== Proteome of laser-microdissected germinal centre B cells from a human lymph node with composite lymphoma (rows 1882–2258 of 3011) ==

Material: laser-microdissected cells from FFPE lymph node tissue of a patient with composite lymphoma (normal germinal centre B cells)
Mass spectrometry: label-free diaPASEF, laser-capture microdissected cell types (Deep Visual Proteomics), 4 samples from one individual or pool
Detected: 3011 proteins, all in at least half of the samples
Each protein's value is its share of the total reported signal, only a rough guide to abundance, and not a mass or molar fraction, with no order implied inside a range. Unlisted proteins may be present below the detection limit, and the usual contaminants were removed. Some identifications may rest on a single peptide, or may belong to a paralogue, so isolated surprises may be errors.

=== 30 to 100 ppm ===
ACAA1; ADD1; AFG2A; AHCTF1; AHSA1; AK3; AKAP13; AKAP8; AMPD3; AP1B1; APPL1.
ATP13A1; B2M; BCKDHA; BLNK; BOD1L1; BST2; C1QA; CAB39; CALU; CAPRIN1; CARD16.
CCDC9; CD2BP2; CEPT1; CHMP2B; COASY; CTSH; CTSS; DCAF1; DCN; DDX31; DNAJB1.
DTD1; DYNC1LI1; EIF2AK2; EIF3K; EML3; FKBP15; FRG1; FSCN1; FTSJ3; GFM1; GLYR1.
GNA13; GNPDA1; HDHD5; HMGN3; HNRNPCL3/HNRNPCL1/HNRNPCL4; HNRNPLL; IBA57; IGBP1; IPO5; IRAK4; ISOC1.
ITPA; JADE2; KDM3B; KMT2A; KPNA2; LANCL1; LCK; LEMD3; LPXN; LYAR; MACF1.
MAD2L1; MAPK1IP1L; MAVS; METTL3; MPI; MRPL17; NAA15; NCBP3; NCF4; NDUFB4; NDUFC2-KCTD14/NDUFC2.
NECAP2; NFATC2; NFS1; NUDCD1; NUP133; NUP35; PACS1; PDLIM2; PIK3CD; PLEKHF2; PMPCA.
POLD2; POP1; POR; PPIL2; PPP3CB/PPP3CA; PPP4R3A; PPP6C; PRKAA1; PRKD2; PSMD10; PWP1.
RAD21; RANGAP1; RAP1GDS1; REL; RPS6KA3/RPS6KA1; RPS6KA5/RPS6KA4; RSBN1L; S100A8; SCRN2; SEC23B; SFSWAP.
SKIC2; SKIC3; SKIC8; SMARCA4; SNAP29; SQSTM1; SREK1; SRP54; STK17B; STRN; SUPT5H.
SYTL1; THOC3; TMED8; TMEM160; TOMM22; TOP2A/TOP2B; TRIP12; TRMT1; TRMT6; TRMT61A; TTC4.
UFD1; USP39; VPS4A; VWA1; WDFY1; WDR26; WDR46; WDR81; ZNF512.

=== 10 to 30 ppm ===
ABR; ACTR1B; AGK; AHCYL1; AHSG; AKAP17A; AKAP9; ALDH18A1; ALDH6A1; ANKRD13A; AP1G2; AP2B1/AP1B1; AP3S1; ARHGEF6; ARL6IP4; ARL8A; ARSA; ATP6V0C; ATRX; ATXN10.
BLOC1S5; BLVRB; BRK1; BZW1; CARS1; CCDC6; CCDC86; CCR7; CD2AP; CDC45; CDKN2AIP; CDV3; CHMP2A; CHMP4A; CHMP7; CIAO2B; CLCC1; CNOT4; COPG2/COPG1; COPS4.
COPS6; COQ5; COQ6; COX7B; COX7C; CREB1; CTSC; DAD1; DBT; DCAF7; DCTPP1; DFFA; DHX16; DHX38; DNAH6; DOK3; DPP9; DR1; ECI2; EIF2B5.
ELP4; ERCC3; EXOSC5; FAF2; FAM50A; FARS2; FKBP11; FN3KRP; G3BP2; GABPA; GALK2; GBP5; GCHFR; GGCT; GIMAP7; GNL3; GPATCH8; GPX4; GYG1; HIRIP3.
HLA-DQA1; HSF1; HVCN1; IKBKG; IPO9; IRF2BP2; IRF4; ISY1; ITGAL; KDM2A; KRR1; LAMB2; LAMC1; LAMTOR3; LAMTOR5; LARP7; LEMD2; LGALS3; LIMD1; LNPEP.
LRCH4; LYPLAL1; MAN1A2; MEMO1; MGAT1; MMAB; MMS19; MMUT; MOV10; MRPL4; MRPL40; MRPS26; MRPS6; MSH6; MTMR14; MYDGF; NAA10; NDUFB5; NDUFS6; NEK7.
NELFB; NGLY1; NID1; NIT1; NLRX1; NOC2L; NOP9; NPEPL1; NRBP1; NSMCE4A; NT5C2; NUMB; NUP107; NUP153; OPTN; PAPOLA/PAPOLG; PARP9; PCYOX1; PDXDC1; PEX19.
PHF6; PIK3R4; PLGRKT; PMM2; PNKP; PPP1R10; PPP4R2; PPP5C; PRKCD; PSMB3; PSMB6; PTK2B; PUS7; PYCARD; RAB3GAP1; RAB5B; RAB6A; RABEP1; RABGGTB; RALGPS2.
RARS1; RASSF2; RB1; RBM27; RBM28; RDH14; RFC2; RFX5; RNF2; RNF40; ROCK1; RPAP3; RPRD2; RSRC2; RTF2; RUFY1; RUNX1; SAMM50; SAR1A; SCAMP3.
SCFD1; SCYL1; SDR39U1; SEH1L; SENP3; SERPING1; SGPL1; SHPRH; SIRT5; SLAIN2; SNX1; SP4; SRCAP; SRP68; SRPRA; STAG2; STAM; STK10; STK26/STK24; SUCLA2.
SUGT1; SYNE1; TACC1; TAF10; TAOK3; TCF7; THOC5; TLE4; TLE5; TLK2/TLK1; TMED2; TNFAIP2; TOMM40; TRIM11; TRMT112; TRRAP; TSPO; TXLNA; UAP1/UAP1L1; UBQLN1.
UCHL3; UNC13D; UPF1; USP47; VEZF1; VPS16; VPS36; WARS2; WDR44; YTHDF2; ZC3H15; ZMAT2; ZNF22; ZNF24; ZNF638; ZNF787.